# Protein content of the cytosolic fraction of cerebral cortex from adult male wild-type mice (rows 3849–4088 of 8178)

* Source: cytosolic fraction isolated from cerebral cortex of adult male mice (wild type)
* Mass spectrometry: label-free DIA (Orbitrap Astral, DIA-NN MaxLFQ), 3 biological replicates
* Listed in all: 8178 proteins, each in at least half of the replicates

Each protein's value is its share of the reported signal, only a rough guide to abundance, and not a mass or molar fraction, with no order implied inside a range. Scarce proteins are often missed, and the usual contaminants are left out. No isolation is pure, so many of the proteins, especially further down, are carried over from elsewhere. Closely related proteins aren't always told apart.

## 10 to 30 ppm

| Gene | Accession | Protein |
| --- | --- | --- |
| Acadm | P45952 | Medium-chain specific acyl-CoA dehydrogenase, mitochondrial |
| Acadvl | P50544 | Very long-chain specific acyl-CoA dehydrogenase, mitochondrial |
| Acap3 | Acap3 |  |
| Acp2 | P24638 | Lysosomal acid phosphatase |
| Acp6 | Q8BP40 | Lysophosphatidic acid phosphatase type 6 |
| Agbl4 | Q09LZ8 | Cytosolic carboxypeptidase 6 |
| Ago1 | Q8CJG1 | Protein argonaute-1 |
| Agpat4 | Q8K4X7 | 1-acyl-sn-glycerol-3-phosphate acyltransferase delta |
| Ajm1 | A2AJA9 | Apical junction component 1 homolog |
| Akap7 | Akap7 |  |
| Akap8l | Q9R0L7 | A-kinase anchor protein 8-like |
| Arl2bp | Q9D385 | ADP-ribosylation factor-like protein 2-binding protein |
| Arl6 | O88848 | ADP-ribosylation factor-like protein 6 |
| Ascc3 | E9PZJ8 | Activating signal cointegrator 1 complex subunit 3 |
| Begain | Q68EF6 | Brain-enriched guanylate kinase-associated protein |
| Bop1 | P97452 | Ribosome biogenesis protein BOP1 |
| C9 | P06683 | Complement component C9 |
| C9orf72 | Q6DFW0 | Guanine nucleotide exchange factor C9orf72 homolog |
| Cacna1c | Q01815 | Voltage-dependent L-type calcium channel subunit alpha-1C |
| Celf3 | Q8CIN6 | CUGBP Elav-like family member 3 |
| Chd4 | Q6PDQ2 | Chromodomain-helicase-DNA-binding protein 4 |
| Chmp5 | Q9D7S9 | Charged multivesicular body protein 5 |
| Cnot10 | Q8BH15 | CCR4-NOT transcription complex subunit 10 |
| Cnot9 | Q9JKY0 | CCR4-NOT transcription complex subunit 9 |
| Cntn4 | Q69Z26 | Contactin-4 |
| Cog8 | Q9JJA2 | Conserved oligomeric Golgi complex subunit 8 |
| Crot | Q9DC50 | Peroxisomal carnitine O-octanoyltransferase |
| Cstf2t | Q8C7E9 | Cleavage stimulation factor subunit 2 tau variant |
| Cyb5r4 | Q3TDX8 | Cytochrome b5 reductase 4 |
| Daam1 | Q8BPM0 | Disheveled-associated activator of morphogenesis 1 |
| Dagla | Q6WQJ1 | Diacylglycerol lipase-alpha |
| Dek | Q7TNV0 | Protein DEK |
| Derl1 | Q99J56 | Derlin-1 |
| Dhrs7b | Q99J47 | Dehydrogenase/reductase SDR family member 7B |
| Dock7 | Q8R1A4 | Dedicator of cytokinesis protein 7 |
| Dolpp1 | Q9JMF7 | Dolichyldiphosphatase 1 |
| Dph5 | Q9CWQ0 | Diphthine methyl ester synthase |
| Dpm1 | O70152 | Dolichol-phosphate mannosyltransferase subunit 1 |
| Dpp7 | Q9ET22 | Dipeptidyl peptidase 2 |
| Dvl1 | P51141 | Segment polarity protein dishevelled homolog DVL-1 |
| Ebag9 | Q9D0V7 | Receptor-binding cancer antigen expressed on SiSo cells |
| Edf1 | Q9JMG1 | Endothelial differentiation-related factor 1 |
| Eef1akmt2 | Q9D853 | EEF1A lysine methyltransferase 2 |
| Eif5a2 | Q8BGY2 | Eukaryotic translation initiation factor 5A-2 |
| Elmo1 | Q8BPU7 | Engulfment and cell motility protein 1 |
| Elp5 | Q99L85 | Elongator complex protein 5 |
| Enpp2 | Q9R1E6 | Autotaxin |
| Enpp5 | Q9EQG7 | Ectonucleotide pyrophosphatase/phosphodiesterase family member 5 |
| Eps15 | P42567 | Epidermal growth factor receptor substrate 15 |
| Ethe1 | Q9DCM0 | Persulfide dioxygenase ETHE1, mitochondrial |
| Exd2 | Q8VEG4 | Exonuclease 3'-5' domain-containing protein 2 |
| Fam133b | Q9CVI2 | Protein FAM133B |
| Fam162a | Q9D6U8 | Protein FAM162A |
| Fam168a | Q8BGZ2 | Protein FAM168A |
| Fam177a1 | Q8BR63 | Protein FAM177A1 |
| Fat3 | Q8BNA6 | Protocadherin Fat 3 |
| Fbxo25 | Q9D2Y6 | F-box only protein 25 |
| Fbxo6 | Q9QZN4 | F-box only protein 6 |
| Fgf1 | P61148 | Fibroblast growth factor 1 |
| Fkbp15 | Q6P9Q6 | FK506-binding protein 15 |
| Foxk1 | P42128 | Forkhead box protein K1 |
| Frmd5 | Q6P5H6 | FERM domain-containing protein 5 |
| Frmpd4 | A2AFR3 | FERM and PDZ domain-containing protein 4 |
| Fryl | Fryl |  |
| Fubp3 | Fubp3 |  |
| Gjb6 | P70689 | Gap junction beta-6 protein |
| Gnl3l | Q6PGG6 | Guanine nucleotide-binding protein-like 3-like protein |
| Grk6 | O70293 | G protein-coupled receptor kinase 6 |
| Grm7 | Q68ED2 | Metabotropic glutamate receptor 7 |
| Grpel1 | Q99LP6 | GrpE protein homolog 1, mitochondrial |
| Gtf3c3 | Gtf3c3 |  |
| Hapln3 | Q80WM5 | Hyaluronan and proteoglycan link protein 3 |
| Hcn2 | O88703 | Potassium/sodium hyperpolarization-activated cyclic nucleotide-gated channel 2 |
| Hdac11 | Q91WA3 | Histone deacetylase 11 |
| Hmgcl | P38060 | Hydroxymethylglutaryl-CoA lyase, mitochondrial |
| Homer3 | Q99JP6 | Homer protein homolog 3 |
| Hspa13 | Q8BM72 | Heat shock 70 kDa protein 13 |
| Ids | Q08890 | Iduronate 2-sulfatase |
| Igsf21 | Q7TNR6 | Immunoglobulin superfamily member 21 |
| Ildr2 | B5TVM2 | Immunoglobulin-like domain-containing receptor 2 |
| Ilk | O55222 | Scaffold protein ILK |
| Impdh1 | P50096 | Inosine-5'-monophosphate dehydrogenase 1 |
| Ipo13 | Q8K0C1 | Importin-13 |
| Itgb8 | Q0VBD0 | Integrin beta-8 |
| Itih3 | Q61704 | Inter-alpha-trypsin inhibitor heavy chain H3 |
| Jmy | Q9QXM1 | Junction-mediating and -regulatory protein |
| Jup | Q02257 | Junction plakoglobin |
| Kcnc1 | P15388 | Voltage-gated potassium channel KCNC1 |
| Kiaa1549 | Q68FD9 | UPF0606 protein KIAA1549 |
| Kif1b | Q60575 | Kinesin-like protein KIF1B |
| Kif21b | Q9QXL1 | Kinesin-like protein KIF21B |
| Klhl26 | Q8BGY4 | Kelch-like protein 26 |
| Klhl5 | Klhl5 |  |
| Lars2 | Q8VDC0 | Probable leucine--tRNA ligase, mitochondrial |
| Lgi3 | Q8K406 | Leucine-rich repeat LGI family member 3 |
| Lmtk3 | Q5XJV6 | Serine/threonine-protein kinase LMTK3 |
| Lrrc49 | Q91YK0 | Leucine-rich repeat-containing protein 49 |
| Lrrc4b | P0C192 | Leucine-rich repeat-containing protein 4B |
| Lysmd1 | Q9D0E3 | LysM and putative peptidoglycan-binding domain-containing protein 1 |
| Mapda | Q80SY6 | N6-Methyl-AMP deaminase |
| Mapk14 | P47811 | Mitogen-activated protein kinase 14 |
| Mapkap1 | Q8BKH7 | Target of rapamycin complex 2 subunit MAPKAP1 |
| Mark4 | Q8CIP4 | MAP/microtubule affinity-regulating kinase 4 |
| Mccc1 | Q99MR8 | Methylcrotonoyl-CoA carboxylase subunit alpha, mitochondrial |
| Mctp1 | E9PV86 | Multiple C2 and transmembrane domain-containing protein 1 |
| Mdm4 | O35618 | Protein Mdm4 |
| Mettl14 | Q3UIK4 | N(6)-adenosine-methyltransferase non-catalytic subunit METTL14 |
| Mmd2 | Q8R189 | Monocyte to macrophage differentiation factor 2 |
| Mocs2 | Mocs2 |  |
| Myo5b | P21271 | Unconventional myosin-Vb |
| N6amt1 | N6amt1 |  |
| Naa12 | Naa12 |  |
| Ndufb1 | P0DN34 | NADH dehydrogenase [ubiquinone] 1 beta subcomplex subunit 1 |
| Nfix | P70257 | Nuclear factor 1 X-type |
| Nhsl2 | B1AXH1 | NHS-like protein 2 |
| Npepl1 | Q6NSR8 | Probable aminopeptidase NPEPL1 |
| Npl | Q9DCJ9 | N-acetylneuraminate lyase |
| Nr3c1 | P06537 | Glucocorticoid receptor |
| Nras | P08556 | GTPase NRas |
| Nrn1 | Q8CFV4 | Neuritin |
| Nrp1 | P97333 | Neuropilin-1 |
| Nsdhl | Q9R1J0 | Sterol-4-alpha-carboxylate 3-dehydrogenase, decarboxylating |
| Ntmt1 | Q8R2U4 | N-terminal Xaa-Pro-Lys N-methyltransferase 1 |
| Ntrk3 | Q6VNS1 | NT-3 growth factor receptor |
| Os9 | Q8K2C7 | Protein OS-9 |
| Pabpn1 | Q8CCS6 | Polyadenylate-binding protein 2 |
| Pacs2 | Q3V3Q7 | Phosphofurin acidic cluster sorting protein 2 |
| Papola | Q61183 | Poly(A) polymerase alpha |
| Pcdh10 | Pcdh10 |  |
| Pcdh9 | Pcdh9 |  |
| Pdcd4 | Q61823 | Programmed cell death protein 4 |
| Pdk1 | Q8BFP9 | [Pyruvate dehydrogenase (acetyl-transferring)] kinase isozyme 1, mitochondrial |
| Pgk2 | P09041 | Phosphoglycerate kinase 2 |
| Phkg1 | P07934 | Phosphorylase b kinase gamma catalytic chain, skeletal muscle/heart isoform |
| Phlpp1 | Q8CHE4 | PH domain leucine-rich repeat-containing protein phosphatase 1 |
| Pik3cb | Q8BTI9 | Phosphatidylinositol 4,5-bisphosphate 3-kinase catalytic subunit beta isoform |
| Pitpnm3 | Q3UHE1 | Membrane-associated phosphatidylinositol transfer protein 3 |
| Pkp4 | Q68FH0 | Plakophilin-4 |
| Plbd2 | Q3TCN2 | Putative phospholipase B-like 2 |
| Pml | Q60953 | Protein PML |
| Ppif | Q99KR7 | Peptidyl-prolyl cis-trans isomerase F, mitochondrial |
| Ppp2r2b | Q6ZWR4 | Serine/threonine-protein phosphatase 2A 55 kDa regulatory subunit B beta isoform |
| Ppp4r2 | Q0VGB7 | Serine/threonine-protein phosphatase 4 regulatory subunit 2 |
| Psip1 | Q99JF8 | PC4 and SFRS1-interacting protein |
| Psme3ip1 | Q91WE2 | PSME3-interacting protein |
| Ptar1 | Ptar1 |  |
| Ptprf | A2A8L5 | Receptor-type tyrosine-protein phosphatase F |
| Rab2b | P59279 | Ras-related protein Rab-2B |
| Rab34 | Q64008 | Ras-related protein Rab-34 |
| Ralb | Q9JIW9 | Ras-related protein Ral-B |
| Raly | Q64012 | RNA-binding protein Raly |
| Rapgef1 | Rapgef1 |  |
| Rapgef5 | Q8C0Q9 | Rap guanine nucleotide exchange factor 5 |
| Rasgrp1 | Q9Z1S3 | RAS guanyl-releasing protein 1 |
| Rb1cc1 | Q9ESK9 | RB1-inducible coiled-coil protein 1 |
| Rbm6 | Rbm6 |  |
| Rbmxl1 | Q91VM5 | RNA binding motif protein, X-linked-like-1 |
| Rdh11 | Q9QYF1 | Retinol dehydrogenase 11 |
| Reln | Q60841 | Reelin |
| Rftn2 | Q8CHX7 | Raftlin-2 |
| Rgs20 | Q9QZB1 | Regulator of G-protein signaling 20 |
| Rpusd2 | Q149F1 | Pseudouridylate synthase RPUSD2 |
| Samhd1 | Q60710 | Deoxynucleoside triphosphate triphosphohydrolase SAMHD1 |
| Scrn2 | Q8VCA8 | Secernin-2 |
| Scyl1 | Q9EQC5 | N-terminal kinase-like protein |
| Sdhd | Q9CXV1 | Succinate dehydrogenase [ubiquinone] cytochrome b small subunit, mitochondrial |
| Sdr39u1 | Q5M8N4 | Epimerase family protein SDR39U1 |
| Selenoi | Q80TA1 | Ethanolaminephosphotransferase 1 |
| Selenoo | Q9DBC0 | Protein adenylyltransferase SelO, mitochondrial |
| Selenot | P62342 | Thioredoxin reductase-like selenoprotein T |
| Senp8 | Q9D2Z4 | Sentrin-specific protease 8 |
| Serpinb6b | Serpinb6b |  |
| Serpinc1 | P32261 | Antithrombin-III |
| Sf3a3 | Q9D554 | Splicing factor 3A subunit 3 |
| Sf3b4 | Q8QZY9 | Splicing factor 3B subunit 4 |
| Shisa4 | Q8CA71 | Protein shisa-4 |
| Shisa7 | Q8C3Q5 | Protein shisa-7 |
| Shtn1 | Q8K2Q9 | Shootin-1 |
| Sirt5 | Q8K2C6 | NAD-dependent protein deacylase sirtuin-5, mitochondrial |
| Skic3 | F8VPK0 | Superkiller complex protein 3 |
| Slc22a23 | Q3UHH2 | Solute carrier family 22 member 23 |
| Slc25a25 | A2ASZ8 | Mitochondrial adenyl nucleotide antiporter SLC25A25 |
| Slc25a46 | Q9CQS4 | Mitochondrial outer membrane protein SLC25A46 |
| Slc37a4 | Slc37a4 |  |
| Slc6a9 | P28571 | Sodium- and chloride-dependent glycine transporter 1 |
| Slc7a10 | P63115 | Asc-type amino acid transporter 1 |
| Smad4 | P97471 | Mothers against decapentaplegic homolog 4 |
| Smg5 | Q6ZPY2 | Nonsense-mediated mRNA decay factor SMG5 |
| Smg7 | Q5RJH6 | Nonsense-mediated mRNA decay factor SMG7 |
| Smyd3 | Q9CWR2 | Histone-lysine N-methyltransferase SMYD3 |
| Sorbs1 | Q62417 | Sorbin and SH3 domain-containing protein 1 |
| Spast | Q9QYY8 | Spastin |
| Specc1l | Q2KN98 | Cytospin-A |
| Spock1 | Q62288 | Testican-1 |
| Spry4 | Q9WTP2 | Protein sprouty homolog 4 |
| Srp9 | P49962 | Signal recognition particle 9 kDa protein |
| Stam2 | O88811 | Signal transducing adapter molecule 2 |
| Stim2 | P83093 | Stromal interaction molecule 2 |
| Stoml2 | Q99JB2 | Stomatin-like protein 2, mitochondrial |
| Synj2bp | Q9D6K5 | Synaptojanin-2-binding protein |
| Syt13 | Q9EQT6 | Synaptotagmin-13 |
| Tab1 | Q8CF89 | TGF-beta-activated kinase 1 and MAP3K7-binding protein 1 |
| Tacc1 | Q6Y685 | Transforming acidic coiled-coil-containing protein 1 |
| Tamm41 | Q3TUH1 | Phosphatidate cytidylyltransferase, mitochondrial |
| Tapt1 | Q4VBD2 | Transmembrane anterior posterior transformation protein 1 |
| Tbc1d13 | Q8R3D1 | TBC1 domain family member 13 |
| Tenm4 | Q3UHK6 | Teneurin-4 |
| Tesc | Q9JKL5 | Calcineurin B homologous protein 3 |
| Tfip11 | Q9ERA6 | Tuftelin-interacting protein 11 |
| Th | P24529 | Tyrosine 3-monooxygenase |
| Thoc3 | Q8VE80 | THO complex subunit 3 |
| Tjp1 | P39447 | Tight junction protein 1 |
| Tm9sf4 | Q8BH24 | Transmembrane 9 superfamily member 4 |
| Tmem121b | Q99MX7 | Transmembrane protein 121B |
| Tmem132a | Q922P8 | Transmembrane protein 132A |
| Tmem161a | Q8VCA6 | Transmembrane protein 161A |
| Tmem43 | Q9DBS1 | Transmembrane protein 43 |
| Tmx1 | Q8VBT0 | Thioredoxin-related transmembrane protein 1 |
| Tnks | Q6PFX9 | Poly [ADP-ribose] polymerase tankyrase-1 |
| Ube2j1 | Q9JJZ4 | Ubiquitin-conjugating enzyme E2 J1 |
| Ubr1 | O70481 | E3 ubiquitin-protein ligase UBR1 |
| Ulk1 | O70405 | Serine/threonine-protein kinase ULK1 |
| Usp19 | Q3UJD6 | Ubiquitin carboxyl-terminal hydrolase 19 |
| Usp22 | Q5DU02 | Ubiquitin carboxyl-terminal hydrolase 22 |
| Usp32 | F8VPZ3 | Ubiquitin carboxyl-terminal hydrolase 32 |
| Usp39 | Q3TIX9 | Ubiquitin carboxyl-terminal hydrolase 39 |
| Usp8 | Q80U87 | Ubiquitin carboxyl-terminal hydrolase 8 |
| Utrn | Utrn |  |
| Wdr45b | Q9CR39 | WD repeat domain phosphoinositide-interacting protein 3 |
| Wdr91 | Q7TMQ7 | WD repeat-containing protein 91 |
| Wwc2 | Q6NXJ0 | Protein WWC2 |
| Xrcc1 | Q60596 | DNA repair protein XRCC1 |
| Ythdf1 | P59326 | YTH domain-containing family protein 1 |
| Zc3hc1 | Q80YV2 | Zinc finger C3HC-type protein 1 |
| Zdhhc17 | Q80TN5 | Palmitoyltransferase ZDHHC17 |
| Zmpste24 | Q80W54 | CAAX prenyl protease 1 homolog |

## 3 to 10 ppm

| Gene | Accession | Protein name |
| --- | --- | --- |
| Gpc4 | P51655 | Glypican-4 |
| Phldb1 | Q6PDH0 | Pleckstrin homology-like domain family B member 1 |
| Pltp | P55065 | Phospholipid transfer protein |
| Zmat2 | Q9CPW7 | Zinc finger matrin-type protein 2 |